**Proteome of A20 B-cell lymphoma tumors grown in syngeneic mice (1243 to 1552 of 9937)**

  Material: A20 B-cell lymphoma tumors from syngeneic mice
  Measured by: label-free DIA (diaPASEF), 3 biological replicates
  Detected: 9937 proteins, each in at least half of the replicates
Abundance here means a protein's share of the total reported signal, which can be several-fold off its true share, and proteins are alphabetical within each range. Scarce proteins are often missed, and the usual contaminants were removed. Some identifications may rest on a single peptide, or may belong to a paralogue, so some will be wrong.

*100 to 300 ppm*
Symbol	Protein
Aacs	Acetoacetyl-CoA synthetase
Acat2	Acetyl-CoA acetyltransferase, cytosolic
Acot7	Cytosolic acyl coenzyme A thioester hydrolase
Acot9	Acyl-coenzyme A thioesterase 9, mitochondrial
Acsl1	Long-chain-fatty-acid--CoA ligase 1
Actbl2	Beta-actin-like protein 2
Acyp1	Acylphosphatase-1
Adpgk	ADP-dependent glucokinase
Adsl	Adenylosuccinate lyase
Adss2	Adenylosuccinate synthetase isozyme 2
Agps	Alkyldihydroxyacetonephosphate synthase, peroxisomal
Ahctf1	Protein ELYS
Aif1	Allograft inflammatory factor 1
Ak3	GTP:AMP phosphotransferase AK3, mitochondrial
Alad	Delta-aminolevulinic acid dehydratase
Ankfy1	Rabankyrin-5
Aoc3	Amine oxidase [copper-containing] 3
Ap2b1	AP-2 complex subunit beta
Apoo	MICOS complex subunit Mic26
Arf5	ADP-ribosylation factor 5
Arfgef2	Brefeldin A-inhibited guanine nucleotide-exchange protein 2
Arglu1	Arginine and glutamate-rich protein 1
Arhgap17	Rho GTPase-activating protein 17
Arhgef1	Rho guanine nucleotide exchange factor 1
Arhgef2	Rho guanine nucleotide exchange factor 2
Asah1	Acid ceramidase
Atl3	Atlastin-3
Atp6v1f	V-type proton ATPase subunit F
Bag2	BAG family molecular chaperone regulator 2
Bckdha	2-oxoisovalerate dehydrogenase subunit alpha, mitochondrial
Blmh	Bleomycin hydrolase
Bst2	Bone marrow stromal antigen 2
Bzw2	eIF5-mimic protein 1
Ca3	Carbonic anhydrase 3
Cap2	Adenylyl cyclase-associated protein 2
Cbfb	Core-binding factor subunit beta
Ccar2	Cell cycle and apoptosis regulator protein 2
Ccdc159	Coiled-coil domain-containing protein 159
Cd180	CD180 antigen
Cd37	Leukocyte antigen CD37
Cd48	CD48 antigen
Cd68	Macrosialin
Cdk2	Cyclin-dependent kinase 2
Chrna4	Neuronal acetylcholine receptor subunit alpha-4
Chtop	Chromatin target of PRMT1 protein
Clic4	Chloride intracellular channel protein 4
Clint1	Clathrin interactor 1
Clpp	ATP-dependent Clp protease proteolytic subunit, mitochondrial
Clptm1	Putative lipid scramblase CLPTM1
Clpx	ATP-dependent clpX-like chaperone, mitochondrial
Cltb	Clathrin light chain B
Cndp2	Cytosolic non-specific dipeptidase
Cnot1	CCR4-NOT transcription complex subunit 1
Colgalt1	Procollagen galactosyltransferase 1
Copg1	Coatomer subunit gamma-1
Coro1b	Coronin-1B
Cpox	Oxygen-dependent coproporphyrinogen-III oxidase, mitochondrial
Cpsf3	Cleavage and polyadenylation specificity factor subunit 3
Cstb	Cystatin-B
Cstf2	Cleavage stimulation factor subunit 2
Ctcf	Transcriptional repressor CTCF
Cyba	Cytochrome b-245 light chain
Cyp51a1	Lanosterol 14-alpha demethylase
Dars2	Aspartate--tRNA ligase, mitochondrial
Dbi	Acyl-CoA-binding protein
Dbnl	Drebrin-like protein
Dcakd	Dephospho-CoA kinase domain-containing protein
Ddx1	ATP-dependent RNA helicase DDX1
Ddx54	ATP-dependent RNA helicase DDX54
Ddx56	Probable ATP-dependent RNA helicase DDX56
Decr1	2,4-dienoyl-CoA reductase [(3E)-enoyl-CoA-producing], mitochondrial
Dhcr7	7-dehydrocholesterol reductase
Dhx8	ATP-dependent RNA helicase DHX8
Dnai7	Dynein axonemal intermediate chain 7
Dnajb1	DnaJ homolog subfamily B member 1
Dnajc7	DnaJ homolog subfamily C member 7
Dnm1l	Dynamin-1-like protein
Dock8	Dedicator of cytokinesis protein 8
Dpm1	Dolichol-phosphate mannosyltransferase subunit 1
Dpp3	Dipeptidyl peptidase 3
Dtymk	Thymidylate kinase
Edc4	Enhancer of mRNA-decapping protein 4
Efhd2	EF-hand domain-containing protein D2
Ehd1	EH domain-containing protein 1
Eif1ax	Eukaryotic translation initiation factor 1A, X-chromosomal
Eif2a	Eukaryotic translation initiation factor 2A
Eif3j2	Eukaryotic translation initiation factor 3 subunit J-B
Emc2	ER membrane protein complex subunit 2
Emc6	ER membrane protein complex subunit 6
Emd	Emerin
Emg1	Ribosomal RNA small subunit methyltransferase NEP1
Epb41	Protein 4.1
Ercc3	General transcription and DNA repair factor IIH helicase/translocase subunit XPB
Ergic1	Endoplasmic reticulum-Golgi intermediate compartment protein 1
Esf1	ESF1 homolog
Etfdh	Electron transfer flavoprotein-ubiquinone oxidoreductase, mitochondrial
Exosc2	Exosome complex component RRP4
Exosc3	Exosome complex component RRP40
Exosc6	Exosome complex component MTR3
Fgg	Fibrinogen gamma chain
Frg1	Protein FRG1
Fth1	Ferritin heavy chain
Ftsj3	pre-rRNA 2'-O-ribose RNA methyltransferase FTSJ3
Fxr1	RNA-binding protein FXR1
Galnt1	Polypeptide N-acetylgalactosaminyltransferase 1
Gatd3	Glutamine amidotransferase-like class 1 domain-containing protein 3, mitochondrial
Gck	Hexokinase-4
Gfm1	Elongation factor G, mitochondrial
Glod4	Glyoxalase domain-containing protein 4
Glrx5	Glutaredoxin-related protein 5, mitochondrial
Gls	Glutaminase kidney isoform, mitochondrial
Gnl1	Guanine nucleotide-binding protein-like 1
Gpd1l	Glycerol-3-phosphate dehydrogenase 1-like protein
Grwd1	Glutamate-rich WD repeat-containing protein 1
H2-L	H-2 class I histocompatibility antigen, L-D alpha chain
Hadh	Hydroxyacyl-coenzyme A dehydrogenase, mitochondrial
Has1	Hyaluronan synthase 1
Hbb-b2	Hemoglobin subunit beta-2
Hdgf	Hepatoma-derived growth factor
Hells	Lymphocyte-specific helicase
Hnrnpul1	Heterogeneous nuclear ribonucleoprotein U-like protein 1
Hpf1	Histone PARylation factor 1
Hspbp1	Hsp70-binding protein 1
Idh1	Isocitrate dehydrogenase [NADP] cytoplasmic
Idi1	Isopentenyl-diphosphate Delta-isomerase 1
Ier3ip1	Immediate early response 3-interacting protein 1
Ik	Protein Red
Ivd	Isovaleryl-CoA dehydrogenase, mitochondrial
Kif2a	Kinesin-like protein KIF2A
Kifc1	Kinesin-like protein KIFC1
Kpna3	Importin subunit alpha-4
Lamp1	Lysosome-associated membrane glycoprotein 1
Lamtor1	Ragulator complex protein LAMTOR1
Lamtor3	Ragulator complex protein LAMTOR3
Lamtor4	Ragulator complex protein LAMTOR4
Larp7	La-related protein 7
Letm1	Mitochondrial proton/calcium exchanger protein
Lgmn	Legumain
Lsm12	Protein LSM12
Lsm2	U6 snRNA-associated Sm-like protein LSm2
Lsm4	U6 snRNA-associated Sm-like protein LSm4
Lsm7	U6 snRNA-associated Sm-like protein LSm7
Lta4h	Leukotriene A-4 hydrolase
Ly6e	Lymphocyte antigen 6E
Ly75	Lymphocyte antigen 75
Ly9	T-lymphocyte surface antigen Ly-9
Lypla1	Acyl-protein thioesterase 1
M6pr	Cation-dependent mannose-6-phosphate receptor
Mapre1	Microtubule-associated protein RP/EB family member 1
Mep1b	Meprin A subunit beta
Mrpl21	Large ribosomal subunit protein bL21m
Mrpl22	Large ribosomal subunit protein uL22m
Mrpl38	Large ribosomal subunit protein mL38
Mrpl46	Large ribosomal subunit protein mL46
Mrps27	Small ribosomal subunit protein mS27
Mrps34	Small ribosomal subunit protein mS34
Mrps5	Small ribosomal subunit protein uS5m
Mrps9	Small ribosomal subunit protein uS9m
Mta3	Metastasis-associated protein MTA3
Mtco1	Cytochrome c oxidase subunit 1
Mtdh	Protein LYRIC
Mtnd1	NADH-ubiquinone oxidoreductase chain 1
Mtrex	Exosome RNA helicase MTR4
Mug1	Murinoglobulin-1
Mvp	Major vault protein
Myg1	MYG1 exonuclease
Myh4	Myosin-4
Myo1c	Unconventional myosin-Ic
Naa10	N-alpha-acetyltransferase 10
Naa50	N-alpha-acetyltransferase 50
Napg	Gamma-soluble NSF attachment protein
Nat10	RNA cytidine acetyltransferase
Naxe	NAD(P)H-hydrate epimerase
Ncbp1	Nuclear cap-binding protein subunit 1
Ncoa5	Nuclear receptor coactivator 5
Ndufa11	NADH dehydrogenase [ubiquinone] 1 alpha subcomplex subunit 11
Ndufa7	NADH dehydrogenase [ubiquinone] 1 alpha subcomplex subunit 7
Ndufaf2	NADH dehydrogenase [ubiquinone] 1 alpha subcomplex assembly factor 2
Ndufb3	NADH dehydrogenase [ubiquinone] 1 beta subcomplex subunit 3
Ndufb4	NADH dehydrogenase [ubiquinone] 1 beta subcomplex subunit 4
Ndufb6	NADH dehydrogenase [ubiquinone] 1 beta subcomplex subunit 6
Ndufb8	NADH dehydrogenase [ubiquinone] 1 beta subcomplex subunit 8, mitochondrial
Nfu1	NFU1 iron-sulfur cluster scaffold homolog, mitochondrial
Nipsnap3b	Protein NipSnap homolog 3B
Nod2	Nucleotide-binding oligomerization domain-containing protein 2
Nol10	Nucleolar protein 10
Nop14	Nucleolar protein 14
Nploc4	Nuclear protein localization protein 4 homolog
Nsa2	Ribosome biogenesis protein NSA2 homolog
Ntmt1	N-terminal Xaa-Pro-Lys N-methyltransferase 1
Nucb1	Nucleobindin-1
Nucb2	Nucleobindin-2
Numa1	Nuclear mitotic apparatus protein 1
Nup188	Nucleoporin NUP188
Nup214	Nuclear pore complex protein Nup214
Nup37	Nucleoporin Nup37
Nup58	Nucleoporin p58/p45
Nxf1	Nuclear RNA export factor 1
Ociad1	OCIA domain-containing protein 1
Ogt	UDP-N-acetylglucosamine--peptide N-acetylglucosaminyltransferase 110 kDa subunit
Osbpl8	Oxysterol-binding protein-related protein 8
Pdcd6ip	Programmed cell death 6-interacting protein
Pds5b	Sister chromatid cohesion protein PDS5 homolog B
Pfas	Phosphoribosylformylglycinamidine synthase
Pfdn6	Prefoldin subunit 6
Pgm1	Phosphoglucomutase-1
Pitpnb	Phosphatidylinositol transfer protein beta isoform
Piwil4	Piwi-like protein 4
Plcg2	1-phosphatidylinositol 4,5-bisphosphate phosphodiesterase gamma-2
Pnp	Purine nucleoside phosphorylase
Polr1c	DNA-directed RNA polymerases I and III subunit RPAC1
Polr2b	DNA-directed RNA polymerase II subunit RPB2
Polr2f	DNA-directed RNA polymerases I, II, and III subunit RPABC2
Ppan	Suppressor of SWI4 1 homolog
Ppp1r7	Protein phosphatase 1 regulatory subunit 7
Ppp5c	Serine/threonine-protein phosphatase 5
Ppwd1	Peptidylprolyl isomerase domain and WD repeat-containing protein 1
Preb	Guanine nucleotide-exchange factor SEC12
Prkaca	cAMP-dependent protein kinase catalytic subunit alpha
Prkcb	Protein kinase C beta type
Prpf3	U4/U6 small nuclear ribonucleoprotein Prp3
Psap	Prosaposin
Psmb6	Proteasome subunit beta type-6
Psmd14	26S proteasome non-ATPase regulatory subunit 14
Psmd2	26S proteasome non-ATPase regulatory subunit 2
Psmd5	26S proteasome non-ATPase regulatory subunit 5
Pspc1	Paraspeckle component 1
Ptdss2	Phosphatidylserine synthase 2
Pwp2	Periodic tryptophan protein 2 homolog
Pygb	Glycogen phosphorylase, brain form
Pygm	Glycogen phosphorylase, muscle form
Qki	KH domain-containing RNA-binding protein QKI
Rab43	Ras-related protein Rab-43
Rab4b	Ras-related protein Rab-4B
Rad21	Double-strand-break repair protein rad21 homolog
Rbm15	RNA-binding protein 15
Rbm38	RNA-binding protein 38
Rcl1	RNA 3'-terminal phosphate cyclase-like protein
Reep5	Receptor expression-enhancing protein 5
Rhox5	Homeobox protein Rhox5
Rpl39	Large ribosomal subunit protein eL39
Rpl7l1	Large ribosomal subunit protein uL30-like 1
Rprd1b	Regulation of nuclear pre-mRNA domain-containing protein 1B
Sae1	SUMO-activating enzyme subunit 1
Scpep1	Retinoid-inducible serine carboxypeptidase
Sdf2l1	Stromal cell-derived factor 2-like protein 1
Sdhc	Succinate dehydrogenase cytochrome b560 subunit, mitochondrial
Sdr39u1	Epimerase family protein SDR39U1
Sec11c	Signal peptidase complex catalytic subunit SEC11C
Sec23b	Protein transport protein Sec23B
Septin11	Septin-11
Sgta	Small glutamine-rich tetratricopeptide repeat-containing protein alpha
Slc29a1	Equilibrative nucleoside transporter 1
Slc4a1	Band 3 anion transport protein
Smarcb1	SWI/SNF-related matrix-associated actin-dependent regulator of chromatin subfamily B member 1
Smarcd2	SWI/SNF-related matrix-associated actin-dependent regulator of chromatin subfamily D member 2
Smc2	Structural maintenance of chromosomes protein 2
Smc4	Structural maintenance of chromosomes protein 4
Smpd4	Sphingomyelin phosphodiesterase 4
Smurf1	E3 ubiquitin-protein ligase SMURF1
Sp110	Sp110 nuclear body protein
Srp54	Signal recognition particle subunit SRP54
Srp9	Signal recognition particle 9 kDa protein
Srpra	Signal recognition particle receptor subunit alpha
Stag2	Cohesin subunit SA-2
Stim1	Stromal interaction molecule 1
Stx7	Syntaxin-7
Sub1	Activated RNA polymerase II transcriptional coactivator p15
Sugt1	Protein SGT1 homolog
Supt6h	Transcription elongation factor SPT6
Tars3	Threonine--tRNA ligase 2, cytoplasmic
Tbca	Tubulin-specific chaperone A
Tgfbi	Transforming growth factor-beta-induced protein ig-h3
Tgm2	Protein-glutamine gamma-glutamyltransferase 2
Thoc1	THO complex subunit 1
Thoc6	THO complex subunit 6 homolog
Tial1	Nucleolysin TIAR
Timm17b	Mitochondrial import inner membrane translocase subunit Tim17-B
Timm23	Mitochondrial import inner membrane translocase subunit Tim23
Timm8b	Mitochondrial import inner membrane translocase subunit Tim8 B
Tomm6	Mitochondrial import receptor subunit TOM6 homolog
Tpd52l2	Tumor protein D54
Trnt1	CCA tRNA nucleotidyltransferase 1, mitochondrial
Ttc4	Tetratricopeptide repeat protein 4
Tubal3	Tubulin alpha chain-like 3
Tyw1	S-adenosyl-L-methionine-dependent tRNA 4-demethylwyosine synthase TYW1
Ube2v2	Ubiquitin-conjugating enzyme E2 variant 2
Ubl5	Ubiquitin-like protein 5
Ubqln1	Ubiquilin-1
Ubtf	Nucleolar transcription factor 1
Uchl5	Ubiquitin carboxyl-terminal hydrolase isozyme L5
Upf1	Regulator of nonsense transcripts 1
Ush1c	Harmonin
Uso1	General vesicular transport factor p115
Utp15	U3 small nucleolar RNA-associated protein 15 homolog
Utp20	Small subunit processome component 20 homolog
Vbp1	Prefoldin subunit 3
Vkorc1	Vitamin K epoxide reductase complex subunit 1
Vps26a	Vacuolar protein sorting-associated protein 26A
Vps29	Vacuolar protein sorting-associated protein 29
Vta1	Vacuolar protein sorting-associated protein VTA1 homolog
Vtn	Vitronectin
Vwa5a	von Willebrand factor A domain-containing protein 5A
Washc5	WASH complex subunit 5
Wdhd1	WD repeat and HMG-box DNA-binding protein 1
Wdr12	Ribosome biogenesis protein WDR12
Wdr77	Methylosome protein WDR77
Xrcc6	X-ray repair cross-complementing protein 6
Yme1l1	ATP-dependent zinc metalloprotease YME1L1
Zcchc9	Zinc finger CCHC domain-containing protein 9